# Rusf1 RUS family member 1 in Mus musculus [Q91W34]

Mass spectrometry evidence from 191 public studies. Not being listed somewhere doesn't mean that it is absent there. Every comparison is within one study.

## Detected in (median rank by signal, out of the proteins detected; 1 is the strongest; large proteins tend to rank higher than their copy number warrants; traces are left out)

MIN6 cells  rank 1300 of 8300 (1 study)
mini-oocytes  rank 1400 of 6000 (1 study)
pancreas  rank 1600 of 7400 (2 studies, 1500 to 1700)
Paneth cells (Mus musculus with Salmonella enterica)  rank 1300 of 4600 (1 study)
Paneth cells  rank 1400 of 4600 (1 study)
pancreatic islets  rank 1900 of 8400 (3 studies, 1800 to 2100)
nucleus pulposus  rank 1400 of 4300 (1 study)
dentate gyrus  rank 1800 of 4700 (1 study)
colon epithelium (Mus musculus with Citrobacter rodentium)  rank 2100 of 6300 (1 study)
brain endothelial cells  rank 2200 of 5500 (3 studies, 1700 to 3400)
ovary  rank 2500 of 6900 (2 studies, 1700 to 3300)
full-grown oocytes  rank 2100 of 4200 (1 study)
colon epithelial cells  rank 2700 of 6800 (3 studies, 2200 to 4000)
splenic red pulp macrophages  rank 2600 of 6400 (1 study)
small intestine epithelium  rank 2300 of 4900 (1 study)
liver sinusoidal endothelial cells  rank 2700 of 6500 (1 study)
intestinal epithelial cells  rank 2800 of 7300 (1 study)
hepatocytes  rank 2900 of 7100 (2 studies, 2200 to 3600)
cortex  rank 2800 of 6700 (1 study)
large intestine  rank 3000 of 7300 (1 study)
proximal colon  rank 2800 of 5900 (1 study)
immortalized macrophages  rank 2600 of 4900 (1 study)
lung  rank 3000 of 6600 (9 studies, middle half 2900 to 3600)
stomach  rank 3300 of 7700 (3 studies, 2600 to 5200)
spinal cord neural stem cells  rank 2800 of 5400 (1 study)
thoracic aorta  rank 3400 of 7900 (1 study)
gonadal adipose tissue  rank 3100 of 6400 (1 study)
liver-recruited macrophages  rank 2600 of 4600 (1 study)
distal colon  rank 3000 of 6000 (1 study)
hypothalamus  rank 3100 of 6700 (4 studies, 2500 to 4500)
dorsal root ganglion  rank 3400 of 7900 (3 studies, 3000 to 3800)
liver  rank 3000 of 6000 (37 studies, middle half 2700 to 3500)
forebrain  rank 3400 of 7600 (1 study)
epididymal white adipose tissue  rank 3100 of 6200 (3 studies, 1400 to 4400)
embryonic fibroblasts  rank 3600 of 8200 (5 studies, 3200 to 5100)
retina  rank 2900 of 5400 (6 studies, 2700 to 4600)
hepatoma cells  rank 3700 of 8600 (1 study)
gastric epithelial cells  rank 2700 of 4400 (1 study)
adipose tissue  rank 3300 of 6500 (1 study)
submandibular gland  rank 2500 of 3900 (1 study)
fibroblasts  rank 3600 of 7900 (1 study)
bone marrow inflammatory monocytes  rank 3300 of 6700 (1 study)
hippocampus  rank 3400 of 6700 (8 studies, middle half 3100 to 4000)
sublingual gland  rank 2600 of 3900 (1 study)
B16 cells  rank 3100 of 5600 (1 study)
gonadal white adipocytes  rank 3700 of 7600 (1 study)
sperm  rank 2900 of 4600 (2 studies, 2700 to 3100)
ileum  rank 3300 of 6100 (1 study)
LLC cells  rank 3200 of 5500 (1 study)
lung tumor  rank 3200 of 5500 (1 study)
colon  rank 4100 of 8800 (3 studies, 4000 to 4500)
intestine  rank 3900 of 8000 (1 study)
subcutaneous adipose tissue  rank 4100 of 8700 (1 study)
spinal cord stem cell cultures  rank 3900 of 7700 (1 study)
neural retina  rank 3500 of 6200 (2 studies, 3100 to 3800)
cerebellum  rank 3500 of 6500 (4 studies, 770 to 4300)
liver endothelial cells  rank 2900 of 4100 (1 study)
kidney glomerulus  rank 4200 of 8800 (1 study)
visceral adipose tissue  rank 4300 of 8700 (1 study)
brain  rank 4000 of 7400 (13 studies, middle half 3700 to 4700)
small intestine  rank 3900 of 6900 (1 study)
testis  rank 4200 of 7800 (4 studies, 3100 to 6300)
IMG microglial cells  rank 4200 of 7700 (2 studies, 4000 to 4300)
microglia  rank 3900 of 6700 (4 studies, 2000 to 4200)
lung fibroblasts  rank 4000 of 7100 (1 study)
posterior presomitic mesoderm  rank 4100 of 7400 (1 study)
pancreatic epithelial cells  rank 3500 of 5400 (1 study)
hematopoietic progenitor cells  rank 3900 of 6600 (1 study)
activated CD4+ T cells  rank 3300 of 4800 (1 study)
glomeruli  rank 4800 of 9700 (1 study)
cancer-associated fibroblasts  rank 3600 of 5500 (1 study)
brown adipose tissue  rank 3800 of 6100 (3 studies, 1700 to 4900)
striatum  rank 4600 of 8800 (1 study)
anterior presomitic mesoderm  rank 4200 of 7500 (1 study)
bone marrow-derived macrophages  rank 4400 of 8000 (2 studies, 4200 to 4600)
cortical neurons  rank 4300 of 7700 (2 studies, 4300 to 4400)
cardiac outflow tract  rank 3900 of 6200 (1 study)
CD8+ T cells  rank 4200 of 7400 (2 studies, 3700 to 4700)
subcutaneous white adipose tissue  rank 4100 of 7100 (2 studies, 3000 to 5200)
glomerulus  rank 4300 of 7200 (2 studies, 3200 to 5400)
somites  rank 4300 of 7500 (1 study)
blood progenitor cells  rank 4600 of 8300 (1 study)
peritoneal macrophages  rank 4200 of 6800 (1 study)
NIH-3T3 cells  rank 4200 of 6800 (1 study)
cultured microglia  rank 4300 of 7000 (1 study)
cerebral cortex  rank 4300 of 7000 (3 studies, 3900 to 4700)
thymus  rank 4600 of 8000 (1 study)
CD4+ T cells  rank 4400 of 7200 (4 studies, 3900 to 5000)
B16-F10 cells  rank 4500 of 7400 (1 study)
kidney  rank 4300 of 6700 (9 studies, middle half 3200 to 4500)
hippocampal neurons  rank 4500 of 7300 (2 studies, 4100 to 4900)
embryo head  rank 4600 of 7400 (1 study)
embryonic stem cells  rank 4600 of 7200 (1 study)
prefrontal cortex  rank 4300 of 6300 (2 studies, 4200 to 4300)
neural progenitor cells  rank 4300 of 6300 (1 study)
primary neurons  rank 5200 of 9200 (1 study)
bone marrow  rank 4800 of 7600 (2 studies, 3300 to 6200)
spleen  rank 5100 of 8600 (3 studies, 3000 to 5300)
Th2 cells  rank 4800 of 7100 (1 study)
spinal cord macrophages  rank 5500 of 8400 (1 study)
BV-2 cells  rank 5500 of 8100 (1 study)

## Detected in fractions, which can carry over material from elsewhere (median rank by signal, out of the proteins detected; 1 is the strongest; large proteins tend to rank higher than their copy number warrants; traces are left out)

gonadal white adipocytes, culture medium  rank 1800 of 6900 (1 study)
bone marrow, membranes  rank 2300 of 8900 (1 study)
brain microvessels, microvascular fragments  rank 2600 of 9100 (1 study)

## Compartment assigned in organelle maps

endoplasmic reticulum and golgi apparatus  E14TG2a cells

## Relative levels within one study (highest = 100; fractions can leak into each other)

stomach 100, brain 92, large intestine 83, lung 81, down to small intestine 34

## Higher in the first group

hepatocyte-specific Atg7 knockout vs control [cytoplasmic fraction of livers from 3-month-old C57BL/6 mice]: 2.7-fold
hepatocyte Atg7 knockout with p62 T352A vs control [cytoplasmic fraction of livers from 3-month-old C57BL/6 mice]: 2-fold
4F mini-oocytes (day 21) vs in vivo fully grown oocytes [oocyte-like cells (mini-oocytes) induced in culture from mouse embryonic stem cells vs fully grown oocytes collected from ovaries of mice]: 2.6-fold (n=3)
8F mini-oocytes (day 21) vs in vivo fully grown oocytes [oocyte-like cells (mini-oocytes) induced in culture from mouse embryonic stem cells vs fully grown oocytes collected from ovaries of mice]: 1.9-fold (n=3)
zygotene vs leptotene spermatocytes [sorted male germ cells from mouse testis]: 1.9-fold (n=3)
early diplotene vs late pachytene spermatocytes [sorted male germ cells from mouse testis]: 1.5-fold (n=3)

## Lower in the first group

anti-IgM + anti-CD40 + IL-4 (40 h) vs naive [B cells purified from lymph nodes of adult C57BL/6 mice]: 2.4-fold (n=3)
high-fat diet vs normal chow diet [interscapular brown adipose tissue of mice]: 1.3-fold (n=4)
CD3/CD28 stimulation for 48 h vs not stimulated, Foxk1 knockout [CD8+ T cells from wild-type mice]: 1.6-fold (n=4)
treated vs untreated [distal colon of mice]: 1.6-fold (n=8)
LPS (24 h) vs untreated, in Kdm5b knockout cells [immortalized adult-derived mouse microglial (IMG) cells]: 1.6-fold (n=3)
LPS (6 h) vs untreated [immortalized mouse macrophages (wild type)]: 2.8-fold (n=3)
LPS (24 h) vs untreated [immortalized mouse macrophages (wild type)]: 2.3-fold (n=3)
LPS (6 h) vs untreated, in MARCKS knockout cells [immortalized mouse macrophages with CRISPR MARCKS knockout]: 2.4-fold (n=3)
LPS (24 h) vs untreated, in MARCKS knockout cells [immortalized mouse macrophages with CRISPR MARCKS knockout]: 2.8-fold (n=3)
round spermatids vs late diplotene spermatocytes [sorted male germ cells from mouse testis]: 1.8-fold (n=3)
high-fat diet vs control diet [visceral white adipose tissue of adult male C57BL/6 mice]: 1.6-fold (n=6)

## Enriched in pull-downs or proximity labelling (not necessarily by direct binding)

PSD95-TurboID in stratum radiatum vs control TurboID [biotinylated proteins captured from hippocampal CA1 of mice]: quantified only in Stratum radiatum (n=4)

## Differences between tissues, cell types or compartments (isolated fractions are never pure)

kidney vs liver, ZT7 [Mus musculus nuclear extract]: 3.5-fold lower (n=3)
Lgr5-high cells vs Lgr5-low cells [Mus musculus]: 4.5-fold lower (n=12)